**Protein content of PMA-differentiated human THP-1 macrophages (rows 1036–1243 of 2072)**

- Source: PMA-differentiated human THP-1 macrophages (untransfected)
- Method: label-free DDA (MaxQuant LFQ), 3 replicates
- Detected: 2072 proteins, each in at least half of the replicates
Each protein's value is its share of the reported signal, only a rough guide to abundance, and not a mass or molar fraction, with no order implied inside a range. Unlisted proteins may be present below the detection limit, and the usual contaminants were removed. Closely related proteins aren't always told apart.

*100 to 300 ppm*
- ABHD16A Phosphatidylserine lipase ABHD16A
- ACAT2 Acetyl-CoA acetyltransferase, cytosolic
- AGPS Alkyldihydroxyacetonephosphate synthase, peroxisomal
- AIP AH receptor-interacting protein
- AP1M1 AP-1 complex subunit mu-1
- APBB1IP Amyloid beta A4 precursor protein-binding family B member 1-interacting protein
- ASF1A Histone chaperone ASF1A
- ATP13A1 Endoplasmic reticulum transmembrane helix translocase
- CDC73 Parafibromin
- CDK1 Cyclin-dependent kinase 1
- CELF2 CUGBP Elav-like family member 2
- CRK Adapter molecule crk
- CTSL Procathepsin L
- DDX23 Probable ATP-dependent RNA helicase DDX23
- DEF6 Differentially expressed in FDCP 6 homolog
- DNAJB1 DnaJ homolog subfamily B member 1
- DOHH Deoxyhypusine hydroxylase
- EFTUD2 116 kDa U5 small nuclear ribonucleoprotein component
- EIF2B5 Translation initiation factor eIF2B subunit epsilon
- EIF5 Eukaryotic translation initiation factor 5
- EMC1 ER membrane protein complex subunit 1
- FLNB Filamin-B
- FN1 Fibronectin
- FUBP3 Far upstream element-binding protein 3
- GCLC Glutamate--cysteine ligase catalytic subunit
- GOLGA2 Golgin subfamily A member 2
- HPCAL1/HPCA/NCALD Hippocalcin-like protein 1
- LRRFIP1 Leucine-rich repeat flightless-interacting protein 1
- MAPK14 Mitogen-activated protein kinase 14
- MYO6 Unconventional myosin-VI
- NAT10 RNA cytidine acetyltransferase
- NDUFB9 NADH dehydrogenase [ubiquinone] 1 beta subcomplex subunit 9
- OAS2 2'-5'-oligoadenylate synthase 2
- OGT UDP-N-acetylglucosamine--peptide N-acetylglucosaminyltransferase 110 kDa subunit
- PAIP1 Polyadenylate-binding protein-interacting protein 1
- PGRMC1 Membrane-associated progesterone receptor component 1
- POLR2B DNA-directed RNA polymerase II subunit RPB2
- PPFIBP1 Liprin-beta-1
- PSMB5 Proteasome subunit beta type-5
- PSMD5 26S proteasome non-ATPase regulatory subunit 5
- PYCR1/PYCR2 Pyrroline-5-carboxylate reductase 1, mitochondrial
- RBM8A RNA-binding protein 8A
- RO60 RNA-binding protein RO60
- RTRAF RNA transcription, translation and transport factor protein
- SCARB2 Lysosome membrane protein 2
- SEPTIN8 Septin-8
- SLC25A1 Tricarboxylate transport protein, mitochondrial
- SLC25A24 Mitochondrial adenyl nucleotide antiporter SLC25A24
- SMARCD2 SWI/SNF-related matrix-associated actin-dependent regulator of chromatin subfamily D member 2
- STOM Stomatin
- STT3B Dolichyl-diphosphooligosaccharide--protein glycosyltransferase subunit STT3B
- TIPRL TIP41-like protein
- TMEM43 Transmembrane protein 43
- TNPO3 Transportin-3
- TXNL1 Thioredoxin-like protein 1
- UQCRFS1/UQCRFS1P1 Cytochrome b-c1 complex subunit Rieske, mitochondrial
- USP15 Ubiquitin carboxyl-terminal hydrolase 15

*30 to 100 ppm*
- ABCF2 ATP-binding cassette sub-family F member 2
- ACOX1 Peroxisomal acyl-coenzyme A oxidase 1
- ANKFY1 Rabankyrin-5
- ARHGAP17 Rho GTPase-activating protein 17
- ARHGAP18 Rho GTPase-activating protein 18
- ATP6V1D V-type proton ATPase subunit D
- BCAT1 Branched-chain-amino-acid aminotransferase, cytosolic
- BOP1 Ribosome biogenesis protein BOP1
- CAMK1 Calcium/calmodulin-dependent protein kinase type 1
- CAPZA2 F-actin-capping protein subunit alpha-2
- CCAR1 Cell division cycle and apoptosis regulator protein 1
- CDC20 Cell division cycle protein 20 homolog
- CDC5L Cell division cycle 5-like protein
- CDK11A/CDK11B Cyclin-dependent kinase 11A
- CHCHD2/CHCHD2P9 Coiled-coil-helix-coiled-coil-helix domain-containing protein 2
- CLUH Clustered mitochondria protein homolog
- CPSF1 Cleavage and polyadenylation specificity factor subunit 1
- CPSF2 Cleavage and polyadenylation specificity factor subunit 2
- CPSF7 Cleavage and polyadenylation specificity factor subunit 7
- CPT1A Carnitine O-palmitoyltransferase 1, liver isoform
- CPT2 Carnitine O-palmitoyltransferase 2, mitochondrial
- CSK Tyrosine-protein kinase CSK
- CYBC1 Cytochrome b-245 chaperone 1
- CYTH1/CYTH2/CYTH3 Cytohesin-1
- DDX39A ATP-dependent RNA helicase DDX39A
- DDX42 ATP-dependent RNA helicase DDX42
- DHX30 ATP-dependent RNA helicase DHX30
- DIS3 Exosome complex exonuclease RRP44
- DNAJA3 DnaJ homolog subfamily A member 3, mitochondrial
- DNPEP Aspartyl aminopeptidase
- DOCK2 Dedicator of cytokinesis protein 2
- EBP 3-beta-hydroxysteroid-Delta(8),Delta(7)-isomerase
- ECM1 Extracellular matrix protein 1
- ECPAS Proteasome adapter and scaffold protein ECM29
- EEA1 Early endosome antigen 1
- EEF1E1 Eukaryotic translation elongation factor 1 epsilon-1
- EPB41L2 Band 4.1-like protein 2
- EXOSC6 Exosome complex component MTR3
- FAF2 FAS-associated factor 2
- FARSB Phenylalanine--tRNA ligase beta subunit
- FDFT1 Squalene synthase
- GBA1 Lysosomal acid glucosylceramidase
- GET3 ATPase GET3
- GFM1 Elongation factor G, mitochondrial
- GGACT Gamma-glutamylaminecyclotransferase
- GNS N-acetylglucosamine-6-sulfatase
- GOLT1B Vesicle transport protein GOT1B
- GRK2/GRK3 Beta-adrenergic receptor kinase 1
- HACD3 Very-long-chain (3R)-3-hydroxyacyl-CoA dehydratase 3
- HADH Hydroxyacyl-coenzyme A dehydrogenase, mitochondrial
- HGH1 Protein HGH1 homolog
- HGS Hepatocyte growth factor-regulated tyrosine kinase substrate
- HMGCS1 Hydroxymethylglutaryl-CoA synthase, cytoplasmic
- IARS2 Isoleucine--tRNA ligase, mitochondrial
- ITGB5 Integrin beta-5
- KARS1 Lysine--tRNA ligase
- KLC4 Kinesin light chain 4
- MAP7D1 MAP7 domain-containing protein 1
- MESD LRP chaperone MESD
- MFSD10 Major facilitator superfamily domain-containing protein 10
- MPST 3-mercaptopyruvate sulfurtransferase
- MRPL2 Large ribosomal subunit protein uL2m
- MRPL39 Large ribosomal subunit protein mL39
- MRPL4 Large ribosomal subunit protein uL4m
- MSTO1 Protein misato homolog 1
- MTCH1 Mitochondrial carrier homolog 1
- MTHFD1L Monofunctional C1-tetrahydrofolate synthase, mitochondrial
- MYO1E Unconventional myosin-Ie
- NASP Nuclear autoantigenic sperm protein
- NCF4 Neutrophil cytosol factor 4
- NOP58 Nucleolar protein 58
- NPM3 Nucleoplasmin-3
- NR3C1 Glucocorticoid receptor
- NSFL1C NSFL1 cofactor p47
- NUP155 Nuclear pore complex protein Nup155
- OPA1 Dynamin-like GTPase OPA1, mitochondrial
- OSBP Oxysterol-binding protein 1
- OXCT1 Succinyl-CoA:3-ketoacid coenzyme A transferase 1, mitochondrial
- PAICS Bifunctional phosphoribosylaminoimidazole carboxylase/phosphoribosylaminoimidazole succinocarboxamide synthetase
- PCMT1 Protein-L-isoaspartate(D-aspartate) O-methyltransferase
- PDLIM1 PDZ and LIM domain protein 1
- PIP4K2A Phosphatidylinositol 5-phosphate 4-kinase type-2 alpha
- PLAA Phospholipase A-2-activating protein
- PLD3 5'-3' exonuclease PLD3
- PLIN2 Perilipin-2
- PLRG1 Pleiotropic regulator 1
- PLSCR1 Phospholipid scramblase 1
- POLR1C DNA-directed RNA polymerases I and III subunit RPAC1
- POLR2E DNA-directed RNA polymerases I, II, and III subunit RPABC1
- PPM1F Protein phosphatase 1F
- PPP1R7 Protein phosphatase 1 regulatory subunit 7
- PPP4C Serine/threonine-protein phosphatase 4 catalytic subunit
- PPP6R1 Serine/threonine-protein phosphatase 6 regulatory subunit 1
- PRDX4 Peroxiredoxin-4
- PRRC2A Protein PRRC2A
- PRRC2C Protein PRRC2C
- PSME4 Proteasome activator complex subunit 4
- PTGES2 Prostaglandin E synthase 2
- PYCR3 Pyrroline-5-carboxylate reductase 3
- RAB3GAP2 Rab3 GTPase-activating protein non-catalytic subunit
- RANGAP1 Ran GTPase-activating protein 1
- RASAL3 RAS protein activator like-3
- RAVER1 Ribonucleoprotein PTB-binding 1
- RPL11 Large ribosomal subunit protein uL5
- RPS2 Small ribosomal subunit protein uS5
- RPS6KA3 Ribosomal protein S6 kinase alpha-3
- RRP12 RRP12-like protein
- RSL1D1 Ribosomal L1 domain-containing protein 1
- SAFB2 Scaffold attachment factor B2
- SART1 U4/U6.U5 tri-snRNP-associated protein 1
- SEC63 Translocation protein SEC63 homolog
- SEPTIN11 Septin-11
- SF3B4 Splicing factor 3B subunit 4
- SLAMF8 SLAM family member 8
- SLC25A10 Mitochondrial dicarboxylate carrier
- SLC27A4 Long-chain fatty acid transport protein 4
- SLC30A7 Zinc transporter 7
- SLTM SAFB-like transcription modulator
- SMARCA5/SMARCA1 SWI/SNF-related matrix-associated actin-dependent regulator of chromatin subfamily A member 5
- SMC1A Structural maintenance of chromosomes protein 1A
- SNX27 Sorting nexin-27
- SNX9 Sorting nexin-9
- SRP72 Signal recognition particle subunit SRP72
- ST13/ST13P4/ST13P5 Hsc70-interacting protein
- TAOK3 Serine/threonine-protein kinase TAO3
- TBCC Tubulin-specific chaperone C
- TCEA1 Transcription elongation factor A protein 1
- TEX10 Testis-expressed protein 10
- THBS1 Thrombospondin-1
- THOC6 THO complex subunit 6
- TIMM44 Mitochondrial import inner membrane translocase subunit TIM44
- TIMM50 Mitochondrial import inner membrane translocase subunit TIM50
- TM9SF3 Transmembrane 9 superfamily member 3
- TMX1 Thioredoxin-related transmembrane protein 1
- TOMM6 Mitochondrial import receptor subunit TOM6 homolog
- TRMT1 tRNA (guanine(26)-N(2))-dimethyltransferase
- TTN Titin
- TUBG1/TUBG2 Tubulin gamma-1 chain
- UBE2Z Ubiquitin-conjugating enzyme E2 Z
- UQCRB Cytochrome b-c1 complex subunit 7
- USP9X Ubiquitin carboxyl-terminal hydrolase 9X
- VPS26A Vacuolar protein sorting-associated protein 26A
- VPS26B Vacuolar protein sorting-associated protein 26B
- VPS28 Vacuolar protein sorting-associated protein 28 homolog
- VPS4A Vacuolar protein sorting-associated protein 4A
- WAS Actin nucleation-promoting factor WAS
- WASF2 Actin-binding protein WASF2
- WASHC5 WASH complex subunit 5
- ZMPSTE24 CAAX prenyl protease 1 homolog
- ZNF428 Zinc finger protein 428
- ZNF622 Cytoplasmic 60S subunit biogenesis factor ZNF622